Mus musculus Stam – Signal transducing adapter molecule 1 [P70297] (entries 1 to 150 of 301)

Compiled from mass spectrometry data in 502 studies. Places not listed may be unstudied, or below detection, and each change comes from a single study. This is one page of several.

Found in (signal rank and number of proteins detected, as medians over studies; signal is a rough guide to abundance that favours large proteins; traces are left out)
cortico-hippocampal neurons: rank 70 of 3800 (1 study)
preMegE bone marrow progenitors: rank 270 of 4200 (1 study)
nucleus pulposus: rank 280 of 4300 (1 study)
preCFU-E bone marrow progenitors: rank 390 of 4400 (1 study)
γδT17 cells: rank 530 of 6100 (1 study)
frontal cortex: rank 570 of 5400 (2 studies, 410 to 720)
prefrontal cortex: rank 890 of 5600 (4 studies, 810 to 970)
olfactory bulb: rank 840 of 4800 (2 studies, 800 to 880)
Hoxb8 progenitor cells: rank 1000 of 4800 (1 study)
Purkinje cells: rank 800 of 2600 (1 study)
forebrain: rank 1100 of 4700 (2 studies, 960 to 1200)
thalamus: rank 1100 of 5200 (2 studies, 970 to 1300)
neural retina: rank 1300 of 6200 (2 studies, 1100 to 1500)
mammary tumor cells: rank 840 of 2700 (1 study)
pancreatic cancer cells: rank 1400 of 7100 (1 study)
Hoxb8-derived neutrophils: rank 1000 of 3900 (1 study)
skin fibroblasts: rank 1200 of 5400 (1 study)
hypothalamus: rank 1300 of 6000 (7 studies, 1100 to 2200)
renal proximal tubule cells: rank 790 of 2000 (1 study)
cerebral cortex: rank 1200 of 5000 (13 studies, middle half 1100 to 1500)
corpus callosum: rank 1300 of 5100 (2 studies, 1000 to 1500)
neocortex: rank 1300 of 5100 (1 study)
LM3 cells: rank 1400 of 5800 (1 study)
cortex: rank 1200 of 4200 (3 studies, 1200 to 1300)
embryonic cerebral cortex: rank 1500 of 6200 (2 studies, 1400 to 1600)
calvarial osteoblasts: rank 1300 of 4800 (1 study)
nucleus accumbens: rank 1200 of 3600 (2 studies, 1100 to 1200)
embryo head: rank 1700 of 7400 (1 study)
cerebellum: rank 1400 of 4800 (10 studies, middle half 990 to 1800)
spinal cord stem cell cultures: rank 1400 of 4900 (1 study)
suprachiasmatic nucleus: rank 770 of 1500 (1 study)
sciatic nerve: rank 1500 of 5500 (6 studies, 1100 to 2200)
tendon: rank 980 of 2300 (1 study)
mammary xenograft tumor (Homo sapiens with Mus musculus): rank 1900 of 8100 (1 study)
mast cells: rank 1700 of 6600 (1 study)
hippocampal CA pyramidal cell layer: rank 1300 of 3800 (1 study)
mini-oocytes: rank 1600 of 6000 (1 study)
glomeruli: rank 2100 of 9700 (1 study)
brain: rank 1400 of 4400 (43 studies, middle half 1100 to 1800)
B16 cells: rank 1600 of 5600 (1 study)
retina: rank 1300 of 3800 (12 studies, middle half 1200 to 1600)
reticulocytes: rank 960 of 2000 (1 study)
hippocampus: rank 1400 of 4400 (39 studies, middle half 1200 to 1800)
KP-1 cells: rank 1300 of 3600 (1 study)
GT1-7 cells: rank 1300 of 3700 (1 study)
pluripotent stem cells: rank 1900 of 7000 (1 study)
striatum: rank 1700 of 5700 (7 studies, 800 to 2100)
astrocytes: rank 1900 of 6800 (2 studies, 1800 to 2000)
muscle stem cells: rank 1800 of 5900 (2 studies, 1300 to 2300)
CLU177 cells: rank 1500 of 4100 (1 study)
bone marrow monocytes: rank 1500 of 4100 (1 study)
small cell lung cancer cells: rank 1800 of 5700 (1 study)
dentate gyrus granule cell layer: rank 1400 of 3700 (1 study)
pancreatic epithelial cells: rank 1700 of 5400 (1 study)
bone marrow inflammatory monocytes: rank 2000 of 6700 (1 study)
cortical neurons (Mus musculus with West Nile virus): rank 1700 of 4800 (1 study)
lung fibroblasts: rank 2000 of 7100 (1 study)
liver sinusoidal endothelial cells: rank 2000 of 6500 (1 study)
midbrain: rank 1800 of 5100 (1 study)
KPK cells: rank 1500 of 3700 (1 study)
cortical neurons: rank 1900 of 5500 (7 studies, 1500 to 2500)
peripheral nerve: rank 1400 of 2900 (1 study)
ventral tegmental area: rank 1500 of 3200 (1 study)
hippocampal neurons: rank 2200 of 7300 (2 studies, 1900 to 2600)
motor cortex: rank 1200 of 2100 (1 study)
lens: rank 1400 of 3100 (2 studies, 1100 to 1800)
cortical cultures: rank 1700 of 4200 (1 study)
podocytes: rank 1900 of 5500 (2 studies, 1600 to 2300)
pancreatic islets: rank 2400 of 8400 (3 studies, 2400 to 2900)
NCU10K cells: rank 1600 of 3600 (1 study)
neural stem cells: rank 1700 of 4000 (3 studies, 1600 to 2500)
cortical cultures (Mus musculus with Human alphaherpesvirus 1): rank 1700 of 4100 (1 study)
cultured hippocampal neurons: rank 1800 of 4400 (1 study)
medial forebrain bundle: rank 1000 of 1500 (1 study)
muscle satellite cells: rank 1400 of 2700 (1 study)
lens fiber cells: rank 1300 of 2300 (1 study)
spinal cord: rank 1600 of 3500 (3 studies, 980 to 1700)
primary hepatocytes: rank 1900 of 4900 (2 studies, 1200 to 2700)
ML-1 cells: rank 2300 of 7000 (1 study)
Ba/F3 cells: rank 2100 of 5700 (1 study)
brainstem: rank 2000 of 5000 (2 studies, 1900 to 2100)
Hoxb8-derived macrophages: rank 1800 of 4300 (1 study)
bone marrow: rank 2100 of 5800 (2 studies, 59 to 4200)
E0771 cells: rank 2200 of 6000 (1 study)
hepatocytes: rank 2300 of 6600 (3 studies, 640 to 3200)
C2C12 myoblasts: rank 1200 of 1700 (1 study)
embryonic fibroblasts: rank 2300 of 6400 (22 studies, middle half 1800 to 2700)
LLC cells: rank 2100 of 5500 (1 study)
testis: rank 2700 of 8900 (2 studies, 1900 to 3500)
mixed forebrain culture: rank 1700 of 3300 (1 study)
lung: rank 2200 of 6000 (16 studies, middle half 1600 to 2500)
medial prefrontal cortex: rank 1400 of 2400 (1 study)
intestine: rank 2500 of 7600 (3 studies, 2500 to 2800)
large intestine: rank 2500 of 7300 (1 study)
spinal cord neural stem cells: rank 2200 of 5400 (1 study)
dentate gyrus: rank 2100 of 4700 (1 study)
primary myoblasts: rank 2100 of 5000 (2 studies, 1500 to 2800)
gonadal adipose tissue: rank 2400 of 6400 (1 study)
pericytes: rank 2100 of 5000 (1 study)
B16-F10 cells: rank 2600 of 7400 (1 study)
pancreas: rank 2600 of 7400 (2 studies, 2500 to 2700)
pancreatic cancer organoids: rank 2200 of 5100 (1 study)
intestinal epithelial cells: rank 2600 of 7300 (1 study)
fibroblasts: rank 2400 of 6400 (2 studies, 2300 to 2600)
diaphragm: rank 2400 of 6100 (1 study)
aorta: rank 2100 of 4400 (3 studies, 1200 to 2800)
Neuro-2a cells: rank 2600 of 6900 (3 studies, 1700 to 2900)
primary neurons: rank 3000 of 9200 (1 study)
brain endothelial cells: rank 2200 of 4900 (4 studies, 1600 to 2800)
cultured microglia: rank 2700 of 7000 (1 study)
C2C12 myotubes: rank 2000 of 3800 (3 studies, 1400 to 2300)
liver-recruited macrophages: rank 2200 of 4600 (1 study)
C2C12 cells: rank 2500 of 6100 (2 studies, 2400 to 2600)
neural progenitor cells: rank 2200 of 4600 (2 studies, 1400 to 3000)
bEnd.3 cells: rank 2400 of 5300 (2 studies, 2300 to 2500)
aortic root: rank 1600 of 2400 (1 study)
forepaw: rank 1900 of 3500 (1 study)
colon: rank 2900 of 8200 (4 studies, 2000 to 3700)
fetal liver HSPCs: rank 2000 of 3800 (1 study)
neuroblastoma tumor: rank 3000 of 8200 (2 studies, 2500 to 3500)
muscle: rank 2000 of 3500 (2 studies, 1900 to 2000)
quadriceps muscle: rank 2100 of 4000 (1 study)
brown adipose tissue: rank 2600 of 6000 (4 studies, 2400 to 3200)
B cells: rank 2800 of 7200 (2 studies, 2300 to 3400)
microglia: rank 2600 of 6000 (7 studies, 2000 to 3700)
spermatocytes: rank 2800 of 7000 (1 study)
iKras PDAC cells: rank 2400 of 5100 (1 study)
paw skin: rank 2800 of 6900 (2 studies, 2700 to 2800)
reprogrammed hepatocytes: rank 2100 of 3800 (1 study)
kidney: rank 2600 of 5900 (14 studies, middle half 2400 to 3100)
subcutaneous adipose tissue: rank 2700 of 6200 (2 studies, 2000 to 3400)
gonadal white adipocytes: rank 3000 of 7600 (1 study)
stomach: rank 3000 of 7700 (3 studies, 2400 to 4000)
colon epithelial cells: rank 2600 of 5800 (4 studies, 1800 to 3100)
dorsal root ganglion: rank 2800 of 6600 (2 studies, 2300 to 3400)
ovary: rank 3100 of 7900 (1 study)
NIH-3T3 cells: rank 2600 of 5300 (6 studies, 1600 to 3700)
CD8+ T cells: rank 3000 of 7100 (7 studies, 1600 to 4800)
visceral adipose tissue: rank 3300 of 8700 (1 study)
rectus femoris muscle: rank 1800 of 2700 (1 study)
left atrium: rank 2700 of 5500 (1 study)
liver endothelial cells: rank 2300 of 4100 (1 study)
intestinal organoids: rank 2600 of 5300 (2 studies, 1800 to 3500)
full-grown oocytes: rank 2400 of 4200 (1 study)
skeletal muscle: rank 2600 of 5200 (4 studies, 2200 to 2700)
right atrium: rank 2700 of 5500 (1 study)
BV-2 cells: rank 3100 of 7100 (2 studies, 2300 to 3800)
liver: rank 2700 of 5400 (54 studies, middle half 2300 to 3300)
lung tumor: rank 2600 of 5000 (2 studies, 2200 to 3100)
AML12 cells: rank 2400 of 4100 (3 studies, 2200 to 2900)